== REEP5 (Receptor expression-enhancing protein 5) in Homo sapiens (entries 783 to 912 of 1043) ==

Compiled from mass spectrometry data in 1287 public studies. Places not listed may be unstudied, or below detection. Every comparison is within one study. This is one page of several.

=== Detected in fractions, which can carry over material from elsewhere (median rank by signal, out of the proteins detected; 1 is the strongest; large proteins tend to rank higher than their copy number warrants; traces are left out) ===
engineered vascular tissue, soluble extract; rank 980 of 8100 (1 study)
IMR-5 cells, plasma membrane; rank 740 of 4500 (1 study)
PNT2 cells, membranes; rank 610 of 3000 (1 study)
fibroblasts, mitochondria-enriched membranes; rank 670 of 3100 (1 study)
fibroblasts, organelles; rank 990 of 6700 (1 study)
nasal epithelial cells, mucus; rank 770 of 4000 (1 study)
fibroblasts, organelles (Homo sapiens with Murine respirovirus); rank 1000 of 6700 (1 study)
myeloma plasma cells, cell surface; rank 570 of 2000 (1 study)
Caco-2 cells, culture medium; rank 600 of 2200 (1 study)
angular gyrus, Sarkosyl-soluble fraction; rank 830 of 4000 (1 study)
HCT116 cells, membranes; rank 650 of 2400 (1 study)
K562 cells, mitochondria soluble fraction; rank 630 of 2200 (1 study)
T47D cells, mitochondria; rank 620 of 2100 (1 study)
myoblasts, membranes; rank 740 of 3000 (1 study)
liver, low-speed pellet; rank 830 of 3600 (1 study)
umbilical vein endothelial cells, mitochondria; rank 820 of 2900 (1 study)
pancreatic cancer cell lines, cell surface; rank 930 of 3600 (1 study)
retinal pigment epithelium, mitochondria-enriched fraction; rank 1000 of 4100 (1 study)
vascular smooth muscle cells, extracellular vesicles; rank 1000 of 3900 (1 study)
16HBE14o- cells, microvesicles; rank 1000 of 3800 (1 study)
rhabdomyosarcoma cells, membranes; rank 1100 of 4500 (1 study)
PC-3 cells, membranes; rank 1200 of 4600 (1 study)
U2OS cells, mitochondria-enriched membranes; rank 1100 of 3900 (1 study)
NLF cells, plasma membrane; rank 1200 of 4300 (1 study)
Huh7 cells, cytoplasm; rank 1400 of 5700 (1 study)
fibroblasts, nucleus (Homo sapiens with Murine respirovirus); rank 1500 of 6600 (1 study)
cerebral cortex, synaptoneurosomes; rank 1300 of 5400 (1 study)
HEK293F cells, cytoplasm; rank 1400 of 5700 (1 study)
fibroblasts, nucleus; rank 1600 of 6600 (1 study)
foreskin fibroblasts, cytoplasm; rank 1500 of 5900 (1 study)
SW480 cells, culture medium; rank 1500 of 5100 (1 study)

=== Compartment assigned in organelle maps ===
endoplasmic reticulum; HEK293 cells, SGBS adipocytes, THP-1 cells, iNeurons
Golgi apparatus, including endosome and lysosome (UniProt gives endoplasmic reticulum and sarcoplasmic reticulum membrane); MCF7 cells, NCI-H322 cells, U251 cells

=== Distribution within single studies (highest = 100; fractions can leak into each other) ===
upper aerodigestive tract cancer cell lines 100, breast cancer cell lines 100, central nervous system cancer cell lines 91, kidney cancer cell lines 83, down to haematopoietic and lymphoid cancer cell lines 34
HCC1954 cells 100, SK-BR-3 cells 98, HCC70 cells 73, LCC2 cells 71, down to BT-549 cells 44
T47D cells 100, HCC1419 cells 62, MCF7 cells 54, HCC38 cells 41, down to HCC1143 cells 31
MDA-MB-453 cells 100, SUM185PE cells 98, MDA-MB-468 cells 68, HCC2157 cells 67, down to BT-549 cells 43
foreskin fibroblasts 100, induced pluripotent stem cells 62, embryoid bodies 42
RKO cells 100, HT-29 cells 54, induced pluripotent stem cells 54
foreskin fibroblasts 100, embryonic stem cells 47, embryoid bodies 44
foreskin fibroblasts 100, embryoid bodies 64, embryonic stem cells 49
SIG-M5 cells 100, PL-21 cells 81, ML-2 cells 79, MM6 cells 79, down to EOL-1 cells 19
SK-MEL-3 cells 100, RPMI-7951 cells 77, SH-4 cells 64, SK-MEL-1 cells 63, down to A375 cells 39
TALL-104 cells 100, COG-LL-355h cells 60, KOPN-8 cells 56, SUP-B15 cells 51, down to HPB-ALL cells 11
SU.86.86 cells 100, TT cells 91, KYSE-270 cells 54, COR-L24 cells 35
SK-BR-3 cells membranes 100, PNT2 cells membranes 55, Caco-2 cells membranes 36
HUVEC 100, iPSC-derived endothelial cells 81, induced pluripotent stem cells 22
CAL-33 cells 100, SK-N-AS cells 66, HEK293T cells 49, Jurkat cells 14
SNU-387 cells 100, HLE cells 78, PLC/PRF/5 cells 66, SNU-182 cells 59, down to Hep3B cells 26
MCF7 cells 100, BLM cells 51, SK-MEL-2 cells 45, A431 cells 44, down to Jurkat cells 15
Panc 10.05 cells 100, HPAC cells 74, PANC-1 cells 67, SW1990 cells 60, down to AsPC-1 cells 38
SNU-387 cells 100, HLE cells 79, PLC/PRF/5 cells 67, SNU-182 cells 59, down to Hep3B cells 26
SK-OV-3 cells 100, CaOV3 cells 86, OVSAHO cells 77, NIH:OVCAR-3 cells 53, down to KURAMOCHI cells 28
MCF10A cells 100, MDA-MB-231 cells 66, BT-549 cells 35
fractions of MDA-MB-231 cells: motile vesicles 100, large extracellular vesicles 97, blebbisomes 64, small extracellular vesicles 30

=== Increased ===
auranofin vs untreated control — human A375 melanoma cells — 1.5× (n=3)
3D culture vs 2D adherent culture, control shGFP cells — human A673 Ewing sarcoma cells — 1.4× (n=3)
term vs second trimester gestation — extracellular vesicles isolated from human amniotic fluid — 2.6× (n=6)
osteogenic induction for 14 days vs growth medium (day 0), mock control cells — human ASC/TERT1 adipose-derived mesenchymal stem cells carrying an empty vector — 2.4× (n=3)
day 120 vs day 0 of differentiation — human cerebral organoids derived from stem cells — 1.5× (n=4)
doxycycline-induced EWSR1-ERG knockdown vs untreated — human CHLA-25 Ewing sarcoma cells with doxycycline-inducible EWSR1-ERG shRNA — 1.7× (n=3)
cortical organoids (IDMA medium) vs undifferentiated iPSCs — 10-week cortical organoids differentiated from human induced pluripotent stem cells vs human induced pluripotent stem cells (UCLiOO017-A-1 line) — 3.6× (n=3)
cortical organoids (BrainPhys medium) vs undifferentiated iPSCs — 10-week cortical organoids differentiated from human induced pluripotent stem cells vs human induced pluripotent stem cells (UCLiOO017-A-1 line) — 1.9× (n=3)
Torin plus ATR inhibitor vs Torin alone — cultured human cells (FamC set) — 1.6× (n=4)
Torin plus ATR inhibitor vs Torin alone — cultured human cells (FamB set) — 1.5× (n=4)
STM METTL3 inhibitor vs DMSO — cultured human cells — 1.5× (n=4)
30 days of differentiation vs undifferentiated stem cells — human neocortex-derived neuroepithelial stem cell cultures — 2.5× (n=3)
60 days of differentiation vs undifferentiated stem cells — human neocortex-derived neuroepithelial stem cell cultures — 3× (n=3)
90 days of differentiation vs undifferentiated stem cells — human neocortex-derived neuroepithelial stem cell cultures — 3.8× (n=3)
120 days of differentiation vs undifferentiated stem cells — human neocortex-derived neuroepithelial stem cell cultures — 4.6× (n=2)
rosiglitazone vs solvent control — adipocytes differentiated in culture from stromal vascular fraction cells of human subcutaneous adipose tissue — 1.6× (n=7)
doxycycline-induced EWSR1-ERG knockdown vs untreated — human EW-3 Ewing sarcoma cells with doxycycline-inducible EWSR1-ERG shRNA — 2× (n=3)
YRDC knockdown vs control knockdown, both in high threonine medium — human GSC456 glioblastoma stem cells — 1.3× (n=4)
doxycycline-induced SPG7 E409Q vs uninduced (DMSO) — human HEK cells with inducible His-tagged SPG7 — 1.6× (n=5)
MLN4924 vs DMSO in complete medium — human HEK293T cells — 1.8× (n=4)
MG132 vs DMSO in cysteine-free medium — human HEK293T cells — 1.7× (n=4)
14 days on 2D polystyrene vs day 0 — CD34-positive hematopoietic stem cells from mobilized peripheral blood of healthy donors, expanded in vitro — 2.4× (n=4)
14 days on 3D PDMS scaffolds vs day 0 — CD34-positive hematopoietic stem cells from mobilized peripheral blood of healthy donors, expanded in vitro — 2.7× (n=4)
day 12 of HC3X differentiation vs day 0 undifferentiated — human induced pluripotent stem cells undergoing hepatogenic differentiation — 2× (n=4)
day 20 of HC3X differentiation vs day 0 undifferentiated — human induced pluripotent stem cells undergoing hepatogenic differentiation — 3.1× (n=4)
HCMV infection (72 h) vs mock, in wild-type cells — human HFF-1 foreskin fibroblasts — 2.4× (n=4)
HCMV infection (48 h) vs mock, in ZAP knockout cells — human HFF-1 foreskin fibroblasts — 1.8× (n=4)
PHLDA1 silencing vs control shRNA — human IMR-32 neuroblastoma cells stably transduced with shRNA lentivirus — 1.8× (n=5)
replicative senescent vs proliferative, both ATP-supplemented — NP-40-insoluble fraction of human IMR90 lung fibroblasts — 1.8× (n=4)
replicative senescent vs proliferative, both ATP-supplemented — NP-40-soluble fraction of human IMR90 lung fibroblasts — 1.7× (n=4)
Inflachromene (5 days) vs untreated — proliferative early-passage human IMR90 lung fibroblasts — 2.4× (n=3)
hydrogen peroxide (2 h, lysed 24 h later) vs untreated — proliferative early-passage human IMR90 lung fibroblasts — 1.5× (n=3)
Ngn2-induced neurons (18 days) vs hiPSCs — human hiPSC-derived Ngn2-induced neurons vs human hiPSCs — 3.2× (n=2)
9 days of differentiation vs undifferentiated iPSCs — human iPSC-derived NGN2-induced glial-free excitatory neurons (igNeurons) differentiated from iPSCs — 2× (n=3)
day 40 neurons vs undifferentiated iPSCs — human iPSC-derived NGN2-induced glial-free excitatory neurons (igNeurons) differentiated from iPSCs — 3.6× (n=3)
ATG12 knockout vs wild type — human H9 embryonic stem cell-derived induced neurons at day 20 of differentiation — 1.5× (n=4)
penta ER-phagy receptor knockout vs wild type — human H9 embryonic stem cell-derived induced neurons at day 20 of differentiation — 1.4× (n=4)
day 60 vs day 5 of maturation, wild type — human iPSC-derived cardiomyocytes — 11× (n=3)
iPSC-derived endothelial cells (day 21) vs undifferentiated iPSCs — human iPSC-derived endothelial cells vs human induced pluripotent stem cells — 3.4× (n=3)
day 17 of differentiation vs day 0 — human induced pluripotent stem cells differentiated into keratinocytes in culture — 3.8× (n=5)
day 7 of neuronal differentiation vs undifferentiated iPSCs — human KOLF2.1J iPSCs differentiated into neurons in culture — 1.9× (n=5)
day 10 of neuronal differentiation vs undifferentiated iPSCs — human KOLF2.1J iPSCs differentiated into neurons in culture — 1.8× (n=5)
day 14 of neuronal differentiation vs undifferentiated iPSCs — human KOLF2.1J iPSCs differentiated into neurons in culture — 2× (n=5)
day 21 of neuronal differentiation vs undifferentiated iPSCs — human KOLF2.1J iPSCs differentiated into neurons in culture — 2.3× (n=5)
day 28 of neuronal differentiation vs undifferentiated iPSCs — human KOLF2.1J iPSCs differentiated into neurons in culture — 3.3× (n=5)
day 3 vs day 0 of doxycycline-induced NGN3 differentiation — human NGN3-inducible iPSC-derived neurons (NGN3m line) differentiated in culture — 1.5× (n=3)
day 5 vs day 0 of doxycycline-induced NGN3 differentiation — human NGN3-inducible iPSC-derived neurons (NGN3m line) differentiated in culture — 2.1× (n=3)
day 4 of differentiation vs day 0 iPSCs — human Ff-I01 iPSCs differentiated into hepatocyte-like cells in 2D culture — 2.8× (n=2)
day 7 of differentiation vs day 0 iPSCs — human Ff-I01 iPSCs differentiated into hepatocyte-like cells in 2D culture — 2.6× (n=3)
day 9 of differentiation vs day 0 iPSCs — human Ff-I01 iPSCs differentiated into hepatocyte-like cells in 2D culture — 2.2× (n=3)
day 11 of differentiation vs day 0 iPSCs — human Ff-I01 iPSCs differentiated into hepatocyte-like cells in 2D culture — 2.4× (n=3); this study has 3 more such comparisons
ATP6V1E1 knockdown vs non-targeting control — lysosomes isolated by Lyso-IP from human K562 CRISPRi cells (total lysosomal extract) — 2.1× (n=3)
differentiation day 4 (96 h) vs proliferating myoblasts (day -1) — immortalized human KM155C25 skeletal muscle satellite cells — 1.5× (n=3)
10 nM R1881 vs ethanol vehicle — human LNCaP cells grown in charcoal-stripped serum medium — 2.2× (n=3)
CL1-5 cell line vs CL1-0 cell line — membrane proteins from human lung adenocarcinoma cell lines — 2× (n=3)
M1 macrophages vs monocytes — monocyte-derived myeloid cells from healthy human blood donors vs monocytes from healthy human blood donors — 3× (n=3)
M2 macrophages vs monocytes — monocyte-derived myeloid cells from healthy human blood donors vs monocytes from healthy human blood donors — 3× (n=3)
co-culture with neural progenitor cells vs spheroids alone — human MCF-7 breast cancer cells FACS-sorted from 3D spheroids — 1.7× (n=4)
tamoxifen-resistant (TAMR) vs parental, both serum-starved and unstimulated — human MCF7 breast cancer cells — 3.6× (n=3)
long-term estrogen-deprived (LTED) cells in their own estrogen-free medium vs parental cells in normal medium — human MCF7 breast cancer cells — 1.6× (n=3)
tamoxifen-resistant (TAMR) cells with 4-hydroxytamoxifen vs parental cells in normal medium — human MCF7 breast cancer cells — 2.1× (n=3)
long-term estrogen deprivation vs parental regular medium — human MCF7 breast cancer cells — 1.6× (n=3)
palbociclib (7 days) vs DMSO, in serum-containing medium — human MDA-MB-231 breast cancer cells — 2× (n=2)
palbociclib (7 days) vs DMSO, serum-free medium for the last 24 h — human MDA-MB-231 breast cancer cells — 1.9× (n=3)
palbociclib (7 days) vs DMSO — serum-free culture medium of human MDA-MB-231 breast cancer cells — 2.3× (n=3)
radioresistant vs parental (radiosensitive) — human MDA-MB-231 triple-negative breast cancer cells — 1.7× (n=3)
interleukin-4 (M2a polarisation) vs M-CSF-only control — surface proteins of human monocyte-derived macrophages differentiated in culture from CD14+ blood monocytes — 2.2× (n=2)
day 10 vs day 1 of differentiation, with IGF1 — primary human myotubes differentiated in culture from skeletal muscle myoblasts in serum-free medium — 1.6× (n=4)
doxycycline-induced CDS2 knockout vs DMSO vehicle — human OMM2.5 uveal melanoma cells expressing Cas9 with a doxycycline-inducible CDS2 sgRNA — 1.7× (n=3)
vvDD-IL2 vaccinia virus infection vs mock — human PANC-1 pancreatic carcinoma cells — 1.5× (n=4)
RMC-7977 (168 h) vs DMSO — human PANC-1 pancreatic cancer cells — 1.9× (n=3)
day 59 duct-like organoids vs day 13 pancreatic progenitors — pancreatic cells differentiated in vitro from human embryonic stem cell line HUES8 — 2.1× (n=3)
500 nM brequinar (7 days) vs DMSO — human PaTu-8902 pancreatic cancer cells — 1.4× (n=3)
5 uM brequinar (7 days) vs DMSO — human PaTu-8902 pancreatic cancer cells — 1.6× (n=3)
long-term zinc treatment vs untreated — human PC-3 prostate cancer cells — 1.7× (n=3)